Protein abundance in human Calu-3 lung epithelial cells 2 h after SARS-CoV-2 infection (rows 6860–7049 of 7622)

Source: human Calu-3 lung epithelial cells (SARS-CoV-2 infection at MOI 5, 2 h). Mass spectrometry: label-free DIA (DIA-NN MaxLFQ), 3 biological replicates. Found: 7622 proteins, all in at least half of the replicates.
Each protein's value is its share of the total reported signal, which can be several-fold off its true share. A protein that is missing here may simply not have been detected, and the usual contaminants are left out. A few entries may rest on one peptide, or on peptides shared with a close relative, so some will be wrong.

Rank,Symbol,Protein id,Description,Amount (ppm),Seen in
6860,CFAP298,P57076,Cilia- and flagella-associated protein 298,4.8,3/3
6861,SIX4,Q9UIU6,Homeobox protein SIX4,4.8,3/3
6862,BOLA1,Q9Y3E2,BolA-like protein 1,4.8,3/3
6863,PRMT6,Q96LA8,Protein arginine N-methyltransferase 6,4.8,3/3
6864,ADGRV1,Q8WXG9,Adhesion G-protein coupled receptor V1,4.8,3/3
6865,TMEM38A,Q9H6F2,Trimeric intracellular cation channel type A,4.8,3/3
6866,CCDC71L,Q8N9Z2,Coiled-coil domain-containing protein 71L,4.8,3/3
6867,SPRY4,Q9C004,Protein sprouty homolog 4,4.8,3/3
6868,SIN3B,O75182,Paired amphipathic helix protein Sin3b,4.8,3/3
6869,SENP6,Q9GZR1,Sentrin-specific protease 6,4.7,3/3
6870,BNIP3L,O60238,BCL2/adenovirus E1B 19 kDa protein-interacting protein 3-like,4.7,3/3
6871,SLC25A25,Q6KCM7,Mitochondrial adenyl nucleotide antiporter SLC25A25,4.7,3/3
6872,CCDC117,Q8IWD4,Coiled-coil domain-containing protein 117,4.7,3/3
6873,WDR20,Q8TBZ3,WD repeat-containing protein 20,4.7,3/3
6874,RAB17,Q9H0T7,Ras-related protein Rab-17,4.7,3/3
6875,DENND4B,O75064,DENN domain-containing protein 4B,4.7,2/3
6876,IDS,P22304,Iduronate 2-sulfatase,4.7,3/3
6877,PDCD7,Q8N8D1,Programmed cell death protein 7,4.7,3/3
6878,FUT4,P22083,"Alpha-(1,3)-fucosyltransferase 4",4.7,3/3
6879,NRDE2,Q9H7Z3,Nuclear exosome regulator NRDE2,4.7,3/3
6880,RRAGC,Q9HB90,Ras-related GTP-binding protein C,4.7,3/3
6881,ATL1,Q8WXF7,Atlastin-1,4.7,3/3
6882,AMT,P48728,"Aminomethyltransferase, mitochondrial",4.7,2/3
6883,FAM117B,Q6P1L5,Protein FAM117B,4.7,3/3
6884,FRMD6,Q96NE9,FERM domain-containing protein 6,4.7,3/3
6885,NEK6,Q9HC98,Serine/threonine-protein kinase Nek6,4.7,2/3
6886,DCP1B,Q8IZD4,mRNA-decapping enzyme 1B,4.6,3/3
6887,C3orf38,Q5JPI3,Uncharacterized protein C3orf38,4.6,3/3
6888,MRNIP,Q6NTE8,MRN complex-interacting protein,4.6,3/3
6889,SMIM19,Q96E16,Small integral membrane protein 19,4.6,3/3
6890,TAF8,Q7Z7C8,Transcription initiation factor TFIID subunit 8,4.6,3/3
6891,MED22,Q15528,Mediator of RNA polymerase II transcription subunit 22,4.6,3/3
6892,TRAPPC6A,O75865,Trafficking protein particle complex subunit 6A,4.6,3/3
6893,TFE3,P19532,Transcription factor E3,4.6,3/3
6894,PLXNA3,P51805,Plexin-A3,4.6,3/3
6895,ANKRD10,Q9NXR5,Ankyrin repeat domain-containing protein 10,4.6,3/3
6896,BLOC1S6,Q9UL45,Biogenesis of lysosome-related organelles complex 1 subunit 6,4.6,3/3
6897,NAB1,Q13506,NGFI-A-binding protein 1,4.6,3/3
6898,STIM2,Q9P246,Stromal interaction molecule 2,4.6,3/3
6899,ZNF593,O00488,Zinc finger protein 593,4.6,2/3
6900,STON2,Q8WXE9,Stonin-2,4.6,3/3
6901,DCP2,Q8IU60,m7GpppN-mRNA hydrolase,4.6,3/3
6902,CAB39L,Q9H9S4,Calcium-binding protein 39-like,4.6,2/3
6903,PCDHGC3,Q9UN70,Protocadherin gamma-C3,4.6,2/3
6904,ASB6,Q9NWX5,Ankyrin repeat and SOCS box protein 6,4.5,3/3
6905,PLCD1,P51178,"1-phosphatidylinositol 4,5-bisphosphate phosphodiesterase delta-1",4.5,3/3
6906,FDX2,Q6P4F2,"Ferredoxin-2, mitochondrial",4.5,3/3
6907,SMPD2,O60906,Sphingomyelin phosphodiesterase 2,4.5,2/3
6908,FASTKD1,Q53R41,"FAST kinase domain-containing protein 1, mitochondrial",4.5,3/3
6909,ZNF48,Q96MX3,Zinc finger protein 48,4.5,3/3
6910,PRKD1,Q15139,Serine/threonine-protein kinase D1,4.5,3/3
6911,BCL2L12,Q9HB09,Bcl-2-like protein 12,4.5,3/3
6912,RAD51C,O43502,DNA repair protein RAD51 homolog 3,4.5,3/3
6913,KCTD9,Q7L273,BTB/POZ domain-containing protein KCTD9,4.5,2/3
6914,UBN2,Q6ZU65,Ubinuclein-2,4.5,2/3
6915,PPP1R3B,Q86XI6,Protein phosphatase 1 regulatory subunit 3B,4.5,3/3
6916,GNA12,Q03113,Guanine nucleotide-binding protein subunit alpha-12,4.5,3/3
6917,PHF20L1,A8MW92,PHD finger protein 20-like protein 1,4.5,3/3
6918,ERCC6,Q03468,DNA excision repair protein ERCC-6,4.5,3/3
6919,HDAC9,Q9UKV0,Histone deacetylase 9,4.5,3/3
6920,MTFR1,Q15390,Mitochondrial fission regulator 1,4.5,3/3
6921,MYH11,P35749,Myosin-11,4.5,3/3
6922,OGFRL1,Q5TC84,Opioid growth factor receptor-like protein 1,4.5,3/3
6923,TMEM237,Q96Q45,Transmembrane protein 237,4.5,3/3
6924,TRIM44,Q96DX7,Tripartite motif-containing protein 44,4.5,3/3
6925,ST3GAL4,Q11206,"CMP-N-acetylneuraminate-beta-galactosamide-alpha-2,3-sialyltransferase 4",4.5,3/3
6926,COX8A,P10176,"Cytochrome c oxidase subunit 8A, mitochondrial",4.5,2/3
6927,BAP1,Q92560,Ubiquitin carboxyl-terminal hydrolase BAP1,4.4,2/3
6928,PLEKHB1,Q9UF11,Pleckstrin homology domain-containing family B member 1,4.4,3/3
6929,EAPP,Q56P03,E2F-associated phosphoprotein,4.4,3/3
6930,LDHD,Q86WU2,"Probable D-lactate dehydrogenase, mitochondrial",4.4,3/3
6931,NAA38,Q9BRA0,"N-alpha-acetyltransferase 38, NatC auxiliary subunit",4.4,3/3
6932,FAM184A,Q8NB25,Protein FAM184A,4.4,3/3
6933,MED13,Q9UHV7,Mediator of RNA polymerase II transcription subunit 13,4.4,3/3
6934,SMARCAD1,Q9H4L7,SWI/SNF-related matrix-associated actin-dependent regulator of chromatin subfamily A containing DEAD/H box 1,4.4,3/3
6935,BLTP3B,A0JNW5,Bridge-like lipid transfer protein family member 3B,4.4,3/3
6936,GLRX,P35754,Glutaredoxin-1,4.4,3/3
6937,ABHD3,Q8WU67,Phospholipase ABHD3,4.4,3/3
6938,SECISBP2,Q96T21,Selenocysteine insertion sequence-binding protein 2,4.4,3/3
6939,FZD7,O75084,Frizzled-7,4.4,3/3
6940,MED10,Q9BTT4,Mediator of RNA polymerase II transcription subunit 10,4.4,3/3
6941,RAB6B,Q9NRW1,Ras-related protein Rab-6B,4.4,3/3
6942,ARID4A,P29374,AT-rich interactive domain-containing protein 4A,4.3,3/3
6943,ATG2B,Q96BY7,Autophagy-related protein 2 homolog B,4.3,3/3
6944,FKBPL,Q9UIM3,FK506-binding protein-like,4.3,3/3
6945,ARRB2,P32121,Beta-arrestin-2,4.3,2/3
6946,ARL5A,Q9Y689,ADP-ribosylation factor-like protein 5A,4.3,3/3
6947,E2F4,Q16254,Transcription factor E2F4,4.3,3/3
6948,BORCS6,Q96GS4,BLOC-1-related complex subunit 6,4.3,3/3
6949,AURKB,Q96GD4,Aurora kinase B,4.3,3/3
6950,DEPDC1B,Q8WUY9,DEP domain-containing protein 1B,4.3,2/3
6951,C19orf12,Q9NSK7,Protein C19orf12,4.3,2/3
6952,AMIGO2,Q86SJ2,Amphoterin-induced protein 2,4.3,3/3
6953,ARV1,Q9H2C2,Protein ARV1,4.3,3/3
6954,PARVB,Q9HBI1,Beta-parvin,4.3,3/3
6955,MBIP,Q9NS73,MAP3K12-binding inhibitory protein 1,4.3,3/3
6956,MFAP3,P55082,Microfibril-associated glycoprotein 3,4.2,2/3
6957,PLTP,P55058,Phospholipid transfer protein,4.2,3/3
6958,PLEKHH3,Q7Z736,Pleckstrin homology domain-containing family H member 3,4.2,3/3
6959,WWC3,Q9ULE0,Protein WWC3,4.2,3/3
6960,ID1,P41134,DNA-binding protein inhibitor ID-1,4.2,3/3
6961,ZMYM1,Q5SVZ6,Zinc finger MYM-type protein 1,4.2,3/3
6962,GJC1,P36383,Gap junction gamma-1 protein,4.2,3/3
6963,NUDT18,Q6ZVK8,8-oxo-dGDP phosphatase NUDT18,4.2,3/3
6964,ING3,Q9NXR8,Inhibitor of growth protein 3,4.2,2/3
6965,NEDD8,Q15843,Ubiquitin-like protein NEDD8,4.2,3/3
6966,HUS1,O60921,Checkpoint protein HUS1,4.2,3/3
6967,GMEB1,Q9Y692,Glucocorticoid modulatory element-binding protein 1,4.2,2/3
6968,KRT20,P35900,"Keratin, type I cytoskeletal 20",4.2,3/3
6969,TMEM120A,Q9BXJ8,Transmembrane protein 120A,4.2,2/3
6970,ULK3,Q6PHR2,Serine/threonine-protein kinase ULK3,4.2,3/3
6971,SACS,Q9NZJ4,Sacsin,4.2,2/3
6972,PRSS3,P35030,Trypsin-3,4.2,2/3
6973,PLPP1,O14494,Phospholipid phosphatase 1,4.2,3/3
6974,EAF1,Q96JC9,ELL-associated factor 1,4.2,2/3
6975,EDEM2,Q9BV94,ER degradation-enhancing alpha-mannosidase-like protein 2,4.2,3/3
6976,HSP90AA2P,Q14568,Heat shock protein HSP 90-alpha A2,4.2,3/3
6977,MTCL2,O94964,Microtubule cross-linking factor 2,4.2,3/3
6978,STXBP4,Q6ZWJ1,Syntaxin-binding protein 4,4.2,3/3
6979,CLN3,Q13286,Battenin,4.1,3/3
6980,ADSS1,Q8N142,Adenylosuccinate synthetase isozyme 1,4.1,2/3
6981,POM121,Q96HA1,Nuclear envelope pore membrane protein POM 121,4.1,2/3
6982,TLK1,Q9UKI8,Serine/threonine-protein kinase tousled-like 1,4.1,3/3
6983,NDFIP2,Q9NV92,NEDD4 family-interacting protein 2,4.1,3/3
6984,ALKBH1,Q13686,Nucleic acid dioxygenase ALKBH1,4.1,3/3
6985,AMMECR1L,Q6DCA0,AMMECR1-like protein,4.1,3/3
6986,SAYSD1,Q9NPB0,SAYSvFN domain-containing protein 1,4.1,3/3
6987,TGFB2,P61812,Transforming growth factor beta-2 proprotein,4.1,3/3
6988,SUPT20H,Q8NEM7,Transcription factor SPT20 homolog,4.1,2/3
6989,TTC7A,Q9ULT0,Tetratricopeptide repeat protein 7A,4.1,3/3
6990,PANK2,Q9BZ23,"Pantothenate kinase 2, mitochondrial",4.1,3/3
6991,GGT1,P19440,Glutathione hydrolase 1 proenzyme,4.1,2/3
6992,GXYLT1,Q4G148,Glucoside xylosyltransferase 1,4.1,3/3
6993,SPP2,Q13103,Secreted phosphoprotein 24,4.1,3/3
6994,CDKN1B,P46527,Cyclin-dependent kinase inhibitor 1B,4.1,3/3
6995,CDCA7,Q9BWT1,Cell division cycle-associated protein 7,4.1,3/3
6996,METAP1D,Q6UB28,"Methionine aminopeptidase 1D, mitochondrial",4.1,2/3
6997,WRN,Q14191,Bifunctional 3'-5' exonuclease/ATP-dependent helicase WRN,4.1,3/3
6998,MED18,Q9BUE0,Mediator of RNA polymerase II transcription subunit 18,4,2/3
6999,AMZ2,Q86W34,Archaemetzincin-2,4,3/3
7000,PGAP4,Q9BRR3,GPI-N-acetylgalactosamine transferase PGAP4,4,3/3
7001,CEP250,Q9BV73,Centrosome-associated protein CEP250,4,3/3
7002,TRAF3IP1,Q8TDR0,TRAF3-interacting protein 1,4,3/3
7003,GPBP1,Q86WP2,Vasculin,4,3/3
7004,EPHA1,P21709,Ephrin type-A receptor 1,4,2/3
7005,ATF2,P15336,Cyclic AMP-dependent transcription factor ATF-2,4,3/3
7006,ZNF652,Q9Y2D9,Zinc finger protein 652,4,3/3
7007,CD99L2,Q8TCZ2,CD99 antigen-like protein 2,4,3/3
7008,ARG1,P05089,Arginase-1,4,2/3
7009,SIPA1L1,O43166,Signal-induced proliferation-associated 1-like protein 1,4,3/3
7010,SLC38A9,Q8NBW4,Neutral amino acid transporter 9,4,3/3
7011,KDM6A,O15550,Lysine-specific demethylase 6A,4,3/3
7012,COL1A1,P02452,Collagen alpha-1(I) chain,4,3/3
7013,TIPIN,Q9BVW5,TIMELESS-interacting protein,4,3/3
7014,SETD1B,Q9UPS6,Histone-lysine N-methyltransferase SETD1B,4,3/3
7015,FEM1B,Q9UK73,Protein fem-1 homolog B,4,3/3
7016,ARL4C,P56559,ADP-ribosylation factor-like protein 4C,4,3/3
7017,SPIN4,Q56A73,Spindlin-4,4,3/3
7018,SETX,Q7Z333,Probable helicase senataxin,4,3/3
7019,TECPR2,O15040,Tectonin beta-propeller repeat-containing protein 2,4,3/3
7020,COMP,P49747,Cartilage oligomeric matrix protein,4,3/3
7021,ALAS1,P13196,"5-aminolevulinate synthase, non-specific, mitochondrial",4,3/3
7022,PTAR1,Q7Z6K3,Protein prenyltransferase alpha subunit repeat-containing protein 1,4,3/3
7023,MAEL,Q96JY0,Protein maelstrom homolog,4,2/3
7024,NEO1,Q92859,Neogenin,3.9,3/3
7025,SH2B1,Q9NRF2,SH2B adapter protein 1,3.9,3/3
7026,ONECUT3,O60422,One cut domain family member 3,3.9,3/3
7027,MITD1,Q8WV92,MIT domain-containing protein 1,3.9,2/3
7028,CARD6,Q9BX69,Caspase recruitment domain-containing protein 6,3.9,3/3
7029,FIG4,Q92562,Polyphosphoinositide phosphatase,3.9,3/3
7030,RBL2,Q08999,Retinoblastoma-like protein 2,3.9,3/3
7031,CHD6,Q8TD26,Chromodomain-helicase-DNA-binding protein 6,3.9,3/3
7032,MMACHC,Q9Y4U1,Cyanocobalamin reductase / alkylcobalamin dealkylase,3.9,3/3
7033,CENPM,Q9NSP4,Centromere protein M,3.9,2/3
7034,HERPUD1,Q15011,Homocysteine-responsive endoplasmic reticulum-resident ubiquitin-like domain member 1 protein,3.9,2/3
7035,SFMBT1,Q9UHJ3,Scm-like with four MBT domains protein 1,3.9,3/3
7036,MAP3K21,Q5TCX8,Mitogen-activated protein kinase kinase kinase 21,3.9,3/3
7037,ANAPC16,Q96DE5,Anaphase-promoting complex subunit 16,3.9,2/3
7038,IGFBP5,P24593,Insulin-like growth factor-binding protein 5,3.9,3/3
7039,CLDN4,O14493,Claudin-4,3.9,3/3
7040,TSBP1,A0A140T9M2,Testis-expressed basic protein 1,3.9,2/3
7041,MTIF3,Q9H2K0,"Translation initiation factor IF-3, mitochondrial",3.9,3/3
7042,PLEKHJ1,Q9NW61,Pleckstrin homology domain-containing family J member 1,3.9,2/3
7043,KAT5,Q92993,Histone acetyltransferase KAT5,3.9,3/3
7044,PPT2,Q9UMR5,Lysosomal thioesterase PPT2,3.9,3/3
7045,ZBTB1,Q9Y2K1,Zinc finger and BTB domain-containing protein 1,3.9,3/3
7046,MMS22L,Q6ZRQ5,Protein MMS22-like,3.8,3/3
7047,TNIK,Q9UKE5,TRAF2 and NCK-interacting protein kinase,3.8,2/3
7048,IMMP2L,Q96T52,Mitochondrial inner membrane protease subunit 2,3.8,3/3
7049,ZNF8,P17098,Zinc finger protein 8,3.8,2/3